ADA Adenosine deaminase, Equus caballus

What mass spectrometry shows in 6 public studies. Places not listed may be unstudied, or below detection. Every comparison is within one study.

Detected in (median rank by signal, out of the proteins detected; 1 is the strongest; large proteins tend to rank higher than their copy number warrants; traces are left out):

- right ventricle | no. 1100 of 4600 (1 study)
- right atrium | no. 1100 of 3900 (2 studies, 1000 to 1100)
- left ventricle | no. 1100 of 3600 (2 studies, 1000 to 1100)
- common digital extensor tendon | no. 1100 of 3800 (1 study)
- left atrium | no. 1100 of 3100 (3 studies, 1100 to 1300)
- deep digital flexor tendon | no. 1300 of 3900 (1 study)
- superficial digital flexor tendon | no. 1500 of 4600 (1 study)
- endometrium | no. 1200 of 2000 (1 study)
- myofibroblasts | no. 1500 of 3200 (1 study)